== DHS1 (Phospho-2-dehydro-3-deoxyheptonate aldolase 1, chloroplastic), Arabidopsis thaliana [P29976] ==

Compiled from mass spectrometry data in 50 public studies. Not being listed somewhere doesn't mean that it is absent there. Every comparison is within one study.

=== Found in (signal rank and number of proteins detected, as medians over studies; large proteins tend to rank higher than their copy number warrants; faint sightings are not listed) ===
- embryo [no. 460 of 1900 (1 study)]
- leaf epidermis (Arabidopsis thaliana with Fusarium graminearum) [no. 640 of 3600 (1 study)]
- root [no. 830 of 5700 (6 studies, 470 to 1600)]
- mature pollen [no. 800 of 3700 (1 study)]
- cultured cells [no. 820 of 3500 (3 studies, 760 to 880)]
- seedling [no. 1100 of 3800 (17 studies, middle half 1000 to 1500)]
- leaf epidermis [no. 1100 of 3700 (1 study)]
- rosette [no. 1100 of 3800 (3 studies, 830 to 1300)]
- shoot [no. 1300 of 4400 (5 studies, 980 to 1900)]
- whole plant [no. 1400 of 4600 (5 studies, 400 to 2600)]
- cell suspension culture [no. 1500 of 4800 (1 study)]
- leaf [no. 1300 of 3100 (6 studies, 500 to 1900)]
- seedling (Arabidopsis thaliana with Actinacidiphila bryophytorum) [no. 1300 of 2400 (1 study)]
- seedling (Arabidopsis thaliana with Actinacidiphila cocklensis) [no. 1400 of 2400 (1 study)]

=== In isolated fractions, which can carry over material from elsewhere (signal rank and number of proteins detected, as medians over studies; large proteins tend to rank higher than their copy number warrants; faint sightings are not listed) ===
- cell suspension culture, soluble fraction [no. 1100 of 6000 (1 study)]
- chloroplasts [no. 920 of 3700 (1 study)]

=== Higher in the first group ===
- Arabidopsis thaliana suspension cell cultures | phosphate vs phosphate-starved | 1.8x (n=4)
- Arabidopsis thaliana suspension cell cultures | phosphite vs phosphate-starved | 1.7x (n=4)
- chromatin-enriched fraction of 5-day-old etiolated Arabidopsis thaliana Col-0 seedling shoots | low phosphate with jasmonic acid vs control medium | 5.5x (n=3)
- leaves of 5-week-old Arabidopsis thaliana Col-0 plants | 8 h high light vs normal light | 1.8x (n=4)
- seeds of Arabidopsis thaliana accession Col-0 | imbibed (48 h) vs after-ripened seeds, monosomal fraction | 24x (n=3)
- seeds of Arabidopsis thaliana accession Col-0 | imbibed (48 h) vs freshly harvested seeds, polysomal fraction | 30x (n=3)
- seeds of Arabidopsis thaliana accession Cvi-0 | imbibed (48 h) vs after-ripened seeds, monosomal fraction | 3.9x (n=3)
- seedlings of Arabidopsis thaliana Col-0 | clpc1 mutant vs wild type | 3x (n=3)
- seedlings of Arabidopsis thaliana Col-0 | gun1-101 clpc1 double mutant (20 days) vs wild type (11 days) | 3.7x (n=3)
- whole seedlings of Arabidopsis thaliana Col-0 grown 3 days in the dark | 24 h white light vs 0 h (etiolated) | 1.9x (n=3)
- whole seedlings of Arabidopsis thaliana Col-0 grown 3 days in the dark | 48 h white light vs 0 h (etiolated) | 2.8x (n=3)
- whole seedlings of Arabidopsis thaliana Col-0 grown 3 days in the dark | 72 h white light vs 0 h (etiolated) | 4.1x (n=3)
- whole seedlings of Arabidopsis thaliana Col-0 grown 3 days in the dark | 96 h white light vs 0 h (etiolated) | 4.1x (n=3)
- shoots of Arabidopsis thaliana seedlings | 48 h phosphate resupply vs continued phosphate starvation | 1.8x (n=4)
- shoots of 14-day-old Arabidopsis thaliana seedlings grown on MS Gelzan plates | proUBQ10::sfGFP-MfnG (OMY-producing) vs wild type | 1.5x (n=3)

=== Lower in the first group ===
- seeds of Arabidopsis thaliana accession Cvi-0 vs seeds of Arabidopsis thaliana accession Col-0 | Cvi-0 vs Col-0, imbibed seeds, monosomal fraction | 8.5x (n=3)
- seeds of Arabidopsis thaliana accession Cvi-0 vs seeds of Arabidopsis thaliana accession Col-0 | Cvi-0 vs Col-0, imbibed seeds, polysomal fraction | 13x (n=3)
- 15-day-old Arabidopsis thaliana Col-0 seedlings grown on MS agar with 1% sucrose | cycloheximide (24 h) vs no cycloheximide (24 h), wild type | 3x (n=5)
- Arabidopsis thaliana Col-0 plants | carbon starvation vs control with carbon | 3.6x (n=4)
- Arabidopsis thaliana Col-0 plants | nitrogen starvation vs control with nitrogen | 1.7x (n=4)
- Arabidopsis thaliana plants | carbon starvation vs control with carbon, in atg5 knockout | 3.1x (n=4)
- Arabidopsis thaliana plants | nitrogen starvation vs control with nitrogen, in atg5 knockout | 2.2x (n=4); this study has 4 more such comparisons

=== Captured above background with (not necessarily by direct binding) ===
- anti-GFP pull-downs from 7-day-old Arabidopsis thaliana seedlings expressing AP-3β-GFP vs anti-GFP pull-downs from 7-day-old Arabidopsis thaliana seedlings expressing GFP | AP-3β-GFP pull-down vs GFP alone | quantified only in AP-3β-GFP (n=2)
- anti-GFP pull-downs from three-week-old Arabidopsis thaliana plants | SWP73A-YFP pull-down vs YFP-only control | 2x (n=6)